# ATP5F1A ATP synthase subunit alpha in Felis catus [M3WZB0]

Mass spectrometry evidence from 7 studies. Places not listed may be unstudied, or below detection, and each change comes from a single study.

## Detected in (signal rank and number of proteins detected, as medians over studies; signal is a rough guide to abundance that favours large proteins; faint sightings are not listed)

brain: no. 8 of 1300 (1 study)
heart: no. 6 of 530 (1 study)
renal cortex: no. 22 of 2600 (1 study)
oocytes: no. 29 of 3200 (1 study)
renal medulla: no. 29 of 2400 (1 study)
skeletal muscle: no. 140 of 2100 (1 study)
adipose tissue: no. 140 of 350 (1 study)
connective tissue: no. 580 of 1800 (1 study)
blood serum: no. 620 of 1600 (1 study)

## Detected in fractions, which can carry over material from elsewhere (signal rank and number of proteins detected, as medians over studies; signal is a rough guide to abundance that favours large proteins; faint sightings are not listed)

kidney, amyloid fibril extract: no. 25 of 390 (1 study)